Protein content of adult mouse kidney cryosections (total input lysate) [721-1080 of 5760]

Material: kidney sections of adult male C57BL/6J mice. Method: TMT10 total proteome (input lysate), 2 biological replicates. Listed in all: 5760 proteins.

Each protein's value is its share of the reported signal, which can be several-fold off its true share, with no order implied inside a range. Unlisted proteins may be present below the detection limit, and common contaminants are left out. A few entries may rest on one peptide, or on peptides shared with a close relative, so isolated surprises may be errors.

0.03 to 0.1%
Agl (Protein Agl); Ap1g1 (AP-1 complex subunit gamma-1); Atp13a1 (Endoplasmic reticulum transmembrane helix translocase); Cnn3 (Calponin); Cryab (Alpha-crystallin B chain); Etf1 (Eukaryotic peptide chain release factor subunit 1); Fggy (FGGY carbohydrate kinase domain-containing protein); Hmgcl (Hydroxymethylglutaryl-CoA lyase, mitochondrial); Hsd17b10 (3-hydroxyacyl-CoA dehydrogenase type-2).
Kif21a (Kinesin-like protein KIF21A); Mat2a (S-adenosylmethionine synthase isoform type-2); Mtnd4 (NADH-ubiquinone oxidoreductase chain 4); Ncln (Nicalin); Pa2g4 (Proliferation-associated protein 2G4); Pygb (Glycogen phosphorylase, brain form); Qars1 (Glutamine--tRNA ligase); Rbmx (RNA-binding motif protein, X chromosome); Rock1 (Rho-associated protein kinase 1).
Rplp0 (Large ribosomal subunit protein uL10); Rtn4 (Reticulon-4); Tm9sf2 (Transmembrane 9 superfamily member 2); Upf1 (Regulator of nonsense transcripts 1); Usp7 (Ubiquitin carboxyl-terminal hydrolase 7); Xpnpep1 (X-prolyl aminopeptidase (Aminopeptidase P) 1, soluble, isoform CRA_b).

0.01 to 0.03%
Abat (4-aminobutyrate aminotransferase, mitochondrial); Abcb8 (Mitochondrial potassium channel ATP-binding subunit); Abcc4 (ATP-binding cassette sub-family C member 4); Abce1 (ATP-binding cassette sub-family E member 1); Abhd14b (Protein ABHD14B); Acaca (Acetyl-CoA carboxylase 1); Acad10 (Acyl-CoA dehydrogenase family member 10); Acad12 (Acyl-Coenzyme A dehydrogenase family, member 12); Acot4 (Acyl-CoA thioesterase 4); Acss3 (Acyl-CoA synthetase short-chain family member 3, mitochondrial); Actr2 (Actin-related protein 2); Add3 (Gamma-adducin); Adss1 (Adenylosuccinate synthetase isozyme 1); Agk (Acylglycerol kinase, mitochondrial); Ahcyl2 (Putative adenosylhomocysteinase 3); Ahsa1 (Activator of 90 kDa heat shock protein ATPase homolog 1); Ak1 (Adenylate kinase isoenzyme 1); Ak2 (Adenylate kinase 2, mitochondrial); Akr1b10 (MCG142264, isoform CRA_b); Akr1c14 (3-alpha-hydroxysteroid dehydrogenase type 1); Aldh5a1 (Aldhehyde dehydrogenase family 5, subfamily A1).
Ankfy1 (Rabankyrin-5); Anp32a (Acidic leucine-rich nuclear phosphoprotein 32 family member A); Anxa7 (Annexin A7); Ap1b1 (AP-1 complex subunit beta-1); Ap3d1 (AP-3 complex subunit delta-1); Apoa4 (Apolipoprotein A-IV); Appl1 (DCC-interacting protein 13-alpha); Arhgap5 (Rho GTPase-activating protein 5); Arpc1a (Actin-related protein 2/3 complex subunit 1A); As3mt (Arsenite methyltransferase); Aspdh (Aspartate dehydrogenase domain-containing protein); Atic (Bifunctional purine biosynthesis protein ATIC); Atp12a (Potassium-transporting ATPase alpha chain 2); Atp2b4 (Calcium-transporting ATPase); Atp5d (ATP synthase subunit delta, mitochondrial); Atp5pf (ATP synthase peripheral stalk subunit F6, mitochondrial); Atp6v1e1 (V-type proton ATPase subunit E 1); Atrx (Transcriptional regulator ATRX); Atxn2 (Ataxin-2); Bclaf1 (Bcl-2-associated transcription factor 1); Birc6 (Dual E2 ubiquitin-conjugating enzyme/E3 ubiquitin-protein ligase BIRC6).
Blmh (Bleomycin hydrolase); Blvra (Biliverdin reductase A); Bphl (Serine hydrolase BPHL); Bzw1 (Basic leucine zipper and W2 domain-containing protein 1); C4b (Complement C4-B); C5 (Complement C5); Calm1 (Calmodulin); Capn1 (Calpain-1 catalytic subunit); Capn2 (Calpain-2 catalytic subunit); Caprin1 (Caprin-1); Cask (Peripheral plasma membrane protein CASK); Cast (Calpastatin); Cbr4 (3-oxoacyl-[acyl-carrier-protein] reductase); Cdhr2 (Cadherin-related family member 2); Ces1d (Carboxylesterase 1D); Cgn (Cingulin); Chd4 (Chromodomain-helicase-DNA-binding protein 4); Clasp2 (CLIP-associating protein 2); Clip1 (CAP-Gly domain-containing linker protein 1); Clip2 (CAP-Gly domain-containing linker protein 2); Clmn (Calmin).
Clptm1 (Putative lipid scramblase CLPTM1); Clpx (ATP-dependent Clp protease ATP-binding subunit clpX-like, mitochondrial); Col4a2 (Collagen alpha-2(IV) chain); Cotl1 (Coactosin-like protein); Cox5b (Cytochrome c oxidase subunit 5B, mitochondrial); Cox6b1 (Cytochrome c oxidase subunit 6B1); Cpm (Carboxypeptidase M); Cpox (Oxygen-dependent coproporphyrinogen-III oxidase, mitochondrial); Cpt1b (Carnitine O-palmitoyltransferase 1, muscle isoform); Cse1l (Exportin-2); Ctsd (Cathepsin D); Ctsz (Cathepsin Z); Cul1 (Cullin-1); Cul5 (Cullin-5); Cyb5b (Cytochrome b5 type B); Cyp7b1 (Cytochrome P450 7B1); Dcn (Decorin); Dcxr (L-xylulose reductase); Ddost (Dolichyl-diphosphooligosaccharide--protein glycosyltransferase 48 kDa subunit); Ddx21 (Nucleolar RNA helicase 2); Des (Desmin).
Dglucy (Protein 9030617O03Rik); Dhrs7b (Dehydrogenase/reductase SDR family member 7B); Dnaja2 (DnaJ homolog subfamily A member 2); Dnm1l (Dynamin-1-like protein); Dock1 (Dedicator of cytokinesis protein 1); Dysf (Dysferlin); Eefsec (Selenocysteine-specific elongation factor); Efl1 (Elongation factor-like GTPase 1); Eftud2 (116 kDa U5 small nuclear ribonucleoprotein component); Ehd1 (EH domain-containing protein 1); Ehd3 (EH domain-containing protein 3); Eif2s1 (Eukaryotic translation initiation factor 2 subunit 1); Eif3d (Eukaryotic translation initiation factor 3 subunit D); Eif4a2 (Eukaryotic initiation factor 4A-II); Eif4g2 (Eukaryotic translation initiation factor 4 gamma 2); Eif4g3 (Eukaryotic translation initiation factor 4 gamma 3); Elavl1 (ELAV-like protein 1); Emc1 (ER membrane protein complex subunit 1); Eng (Endoglin); Eno3 (Beta-enolase); Entpd5 (Ectonucleoside triphosphate diphosphohydrolase 5).
Erlin2 (Erlin-2); Esyt1 (Extended synaptotagmin-1); Exoc1 (Exocyst complex component 1); Fam213a (Redox-regulatory protein FAM213A); Fkbp8 (Peptidyl-prolyl cis-trans isomerase FKBP8); Flot2 (Flotillin 2, isoform CRA_a); Fmo4 (Dimethylaniline monooxygenase [N-oxide-forming] 4); Fscn1 (Fascin); Gart (Trifunctional purine biosynthetic protein adenosine-3); Gbe1 (1,4-alpha-glucan-branching enzyme); Gclm (Glutamate--cysteine ligase regulatory subunit); Glod4 (Glyoxalase domain-containing protein 4); Glul (Glutamine synthetase); Gm20390 (Nucleoside diphosphate kinase); Gm20547 (Protein Gm20547); Gm27029 (Protein Gm27029); Gmps (GMP synthase [glutamine-hydrolyzing]); Gphn (Gephyrin); Gstk1 (Glutathione S-transferase kappa 1); Gstt2 (Glutathione S-transferase theta-2); Gusb (Beta-glucuronidase).
H1-3 (Histone H1.3); H2ax (Histone H2AX); Hacd2 (Very-long-chain (3R)-3-hydroxyacyl-CoA dehydratase 2); Hagh (Hydroxyacyl glutathione hydrolase); Hdac6 (Protein deacetylase HDAC6); Hdgf (Hepatoma-derived growth factor); Hibadh (3-hydroxyisobutyrate dehydrogenase, mitochondrial); Hist2h2aa1 (Histone H2A); Hist2h4 (Histone H4); Hmgb2 (High mobility group protein B2); Hnrnpa0 (Heterogeneous nuclear ribonucleoprotein A0); Hnrnpa1 (Heterogeneous nuclear ribonucleoprotein A1); Hnrnpab (Heterogeneous nuclear ribonucleoprotein A/B); Hnrnpf (Heterogeneous nuclear ribonucleoprotein F); Hnrnpr (Heterogeneous nuclear ribonucleoprotein R); Hoga1 (4-hydroxy-2-oxoglutarate aldolase, mitochondrial); Hp (Haptoglobin); Hsdl2 (Hydroxysteroid dehydrogenase-like protein 2); Hspa12a (Heat shock 70 kDa protein 12A); Hspe1 (10 kDa heat shock protein, mitochondrial); Igf2r (Cation-independent mannose-6-phosphate receptor).
Ilk (Scaffold protein ILK); Irgm1 (Immunity-related GTPase family M protein 1); Itga3 (Integrin alpha-3); Itgav (Integrin alpha-V); Itih1 (Inter-alpha-trypsin inhibitor heavy chain H1); Itih2 (Inter-alpha trypsin inhibitor, heavy chain 2); Itih5 (Inter-alpha-trypsin inhibitor heavy chain H5); Kank3 (KN motif and ankyrin repeat domain-containing protein 3); Kars (Lysine--tRNA ligase); Kmo (Kynurenine 3-monooxygenase); Krt18 (Keratin, type I cytoskeletal 18); Kyat1 (Ccbl1 protein); Lactb (Lactamase, beta); Lamp2 (Lysosome-associated membrane glycoprotein 2); Lars1 (Leucine--tRNA ligase, cytoplasmic); Lcp1 (Plastin-2); Lima1 (LIM domain and actin-binding protein 1); Llgl2 (LLGL scribble cell polarity complex component 2); Lonp2 (Lon protease homolog 2, peroxisomal); Lrrc59 (Leucine-rich repeat-containing protein 59); Luc7l3 (Luc7-like protein 3).
Luzp1 (Leucine zipper protein 1); Lyz2 (Lysozyme C-2); Maoa (Amine oxidase [flavin-containing] A); Map7 (Ensconsin); Mboat7 (Membrane-bound acylglycerophosphatidylinositol O-acyltransferase MBOAT7); Mettl26 (Methyltransferase-like 26); Mia3 (Melanoma inhibitory activity protein 3); Mlycd (Malonyl-CoA decarboxylase, mitochondrial); Mpp1 (55 kDa erythrocyte membrane protein); Mri1 (Methylthioribose-1-phosphate isomerase); Mrps2 (Small ribosomal subunit protein uS2m); Mt-Cyb (Cytochrome b); Mvp (Major vault protein); Mybbp1a (MYB binding protein (P160) 1a, isoform CRA_b); Nadk2 (NAD kinase 2, mitochondrial); Naga (Alpha-N-acetylgalactosaminidase); Napsa (Napsin-A); Nccrp1 (F-box only protein 50); Nceh1 (Neutral cholesterol ester hydrolase 1); Ndrg1 (N-myc downstream regulated gene 1); Ndufb11 (NADH dehydrogenase [ubiquinone] 1 beta subcomplex subunit 11, mitochondrial).
Ndufb5 (NADH dehydrogenase (Ubiquinone) 1 beta subcomplex, 5, isoform CRA_e); Ndufs7 (NADH dehydrogenase [ubiquinone] iron-sulfur protein 7, mitochondrial); Ndufv2 (NADH dehydrogenase [ubiquinone] flavoprotein 2, mitochondrial); Nop58 (Nucleolar protein 58); Nsfl1c (NSFL1 cofactor p47); Pabpc1 (Polyadenylate-binding protein 1); Pabpc4 (Polyadenylate-binding protein); Pafah1b1 (Platelet-activating factor acetylhydrolase IB subunit beta); Pals2 (Protein PALS2); Park7 (Parkinson disease protein 7 homolog); Parp1 (Poly [ADP-ribose] polymerase); Pbld1 (Phenazine biosynthesis-like domain-containing protein 2); Pcyt2 (Ethanolamine-phosphate cytidylyltransferase); Pds5b (Sister chromatid cohesion protein PDS5 homolog B); Pdzk1ip1 (PDZK1 interacting protein 1, isoform CRA_b); Pecam1 (Platelet endothelial cell adhesion molecule); Pfas (Phosphoribosylformylglycinamidine synthase); Pfn1 (Profilin-1); Pgm3 (Phosphoacetylglucosamine mutase); Phyh (Phytanoyl-CoA dioxygenase, peroxisomal); Pkp4 (Plakophilin-4).
Plcb1 (1-phosphatidylinositol 4,5-bisphosphate phosphodiesterase beta-1); Plg (Plasminogen); Pls1 (Plastin-1); Pmpca (Mitochondrial-processing peptidase subunit alpha); Pnp (Purine nucleoside phosphorylase); Pnpt1 (Polyribonucleotide nucleotidyltransferase 1, mitochondrial); Polr2b (DNA-directed RNA polymerase II subunit RPB2); Ppat (Amidophosphoribosyltransferase); Ppid (Peptidyl-prolyl cis-trans isomerase D); Ppp6r3 (SAPS domain family, member 3, isoform CRA_c); Prep (Prolyl endopeptidase); Prp4k (Serine/threonine-protein kinase PRP4 homolog); Prpf40a (Pre-mRNA-processing factor 40 homolog A); Prrc1 (Protein PRRC1); Psma7 (Proteasome subunit alpha type); Psmc2 (26S proteasome regulatory subunit 7); Psmc4 (26S proteasome regulatory subunit 6B); Psmd11 (26S proteasome non-ATPase regulatory subunit 11); Psmd13 (26S proteasome non-ATPase regulatory subunit 13); Ptbp1 (Polypyrimidine tract-binding protein 1); Ptpn6 (Tyrosine-protein phosphatase non-receptor type 6).
Qdpr (Dihydropteridine reductase); Rab10 (Ras-related protein Rab-10); Rab14 (RAB14 protein); Rab18 (Ras-related protein Rab-18); Rab5c (Ras-related protein Rab-5C); Rab7a (Ras-related protein Rab-7a); Rab8a (Ras-related protein Rab-8A); Raly (RNA-binding protein Raly); Rbbp4 (Histone-binding protein RBBP4); Reep5 (Receptor expression-enhancing protein); Retsat (All-trans-retinol 13,14-reductase); Rnf213 (E3 ubiquitin-protein ligase RNF213); Rnh1 (Ribonuclease inhibitor); Rnpep (Aminopeptidase B); Rpl10a (Ribosomal protein); Rpl18 (Large ribosomal subunit protein eL18); Rpl19 (Ribosomal protein L19); Rpl21 (Large ribosomal subunit protein eL21); Rpl7a (Large ribosomal subunit protein eL8); Rps20 (Small ribosomal subunit protein uS10); Rps23 (Small ribosomal subunit protein uS12).
Rps8 (Small ribosomal subunit protein eS8); Rps9 (40S ribosomal protein S9); Rtcb (RNA-splicing ligase RtcB homolog); Rtn3 (Reticulon-3); Rtn4ip1 (Reticulon 4 interacting protein 1); Ruvbl2 (RuvB-like helicase); Scly (Selenocysteine lyase); Sec23ip (SEC23-interacting protein); Sephs2 (Selenide, water dikinase 2); Sept2 (Septin-2); Septin9 (Septin-9); Serpinb1a (Leukocyte elastase inhibitor A); Serpinb9 (Protein Serpinb9); Serpinf2 (Alpha-2-antiplasmin); Sf3b2 (Splicing factor 3B subunit 2); Sf3b3 (Splicing factor 3B subunit 3); Sfxn3 (Sideroflexin-3); Sgpl1 (Sphingosine-1-phosphate lyase 1); Slc16a7 (Monocarboxylate transporter 2); Slc22a13 (Solute carrier family 22 member 13); Slc22a18 (Solute carrier family 22 member 18).
Slc25a15 (Mitochondrial ornithine transporter 1); Slc3a2 (Amino acid transporter heavy chain SLC3A2); Slc5a1 (Sodium/glucose cotransporter 1); Slc6a18 (Sodium-dependent neutral amino acid transporter B(0)AT3); Slc6a19 (Transporter); Slco1a1 (Solute carrier organic anion transporter family member); Sltm (SAFB-like transcription modulator); Smpdl3a (Cyclic GMP-AMP phosphodiesterase SMPDL3A); Snx5 (Sorting nexin-5); Sorbs2 (Sorbin and SH3 domain-containing protein 2); Spta1 (Spectrin alpha chain, erythrocytic 1); Srp54 (Signal recognition particle subunit SRP54); Srrt (Serrate RNA effector molecule homolog); Srsf3 (Serine/arginine-rich splicing factor 3); Srsf4 (Serine/arginine-rich-splicing factor 4); Srsf5 (Serine/arginine-rich splicing factor 5); Strap (Serine-threonine kinase receptor-associated protein); Stt3b (Dolichyl-diphosphooligosaccharide--protein glycosyltransferase subunit STT3B); Surf4 (Surfeit gene 4, isoform CRA_a); Tars1 (Threonine--tRNA ligase 1, cytoplasmic); Tbc1d9b (TBC1 domain family member 9B).
Tbcd (Tubulin-specific chaperone D); Tfrc (Transferrin receptor protein 1); Tm9sf3 (Transmembrane 9 superfamily member 3); Tmed10 (Transmembrane emp24 domain-containing protein 10); Tmed2 (Transmembrane emp24 domain trafficking protein 2); Tmem205 (Transmembrane protein 205); Tmpo (Lamina-associated polypeptide 2, isoforms beta/delta/epsilon/gamma); Tnks1bp1 (182 kDa tankyrase-1-binding protein); Tpp2 (Tripeptidyl-peptidase 2); Treh (Trehalase); Trim25 (E3 ubiquitin/ISG15 ligase TRIM25); Trim28 (Transcription intermediary factor 1-beta); Tst (Thiosulfate sulfurtransferase); Twf1 (Twinfilin-1); Txn (Thioredoxin); Txnrd1 (Thioredoxin reductase 1, cytoplasmic); Txnrd2 (Thioredoxin reductase 2, mitochondrial); U2af2 (Splicing factor U2AF 65 kDa subunit); U2surp (U2 snRNP-associated SURP motif-containing protein); Uap1 (UDP-N-acetylhexosamine pyrophosphorylase); Uap1l1 (UDP-N-acetylhexosamine pyrophosphorylase-like protein 1).
Ube3a (Ubiquitin-protein ligase E3A); Ufl1 (E3 UFM1-protein ligase 1); Ugt1a7 (UDP-glucuronosyltransferase 1A7); Ugt3a1 (UDP-glucuronosyltransferase 3A1); Uqcrb (Cytochrome b-c1 complex subunit 7); Uqcrq (Cytochrome b-c1 complex subunit 8); Usp47 (Ubiquitin carboxyl-terminal hydrolase 47); Usp5 (Ubiquitin carboxyl-terminal hydrolase 5); Vps26a (Vacuolar protein sorting-associated protein 26A); Vps29 (Vacuolar protein sorting-associated protein 29); Vps35l (Protein 9030624J02Rik); Vwa5a (von Willebrand factor A domain-containing protein 5A); Wdfy3 (WD repeat and FYVE domain-containing protein 3); Xdh (Xanthine dehydrogenase/oxidase); Xpo7 (Exportin-7); Yars (Tyrosine--tRNA ligase); Ybx1 (Y-box-binding protein 1); Ywhaz (14-3-3 protein zeta/delta); Zadh2 (Zinc binding alcohol dehydrogenase, domain containing 2); Zfp638 (Zinc finger protein 638); Zfp780b (Protein Zfp780b).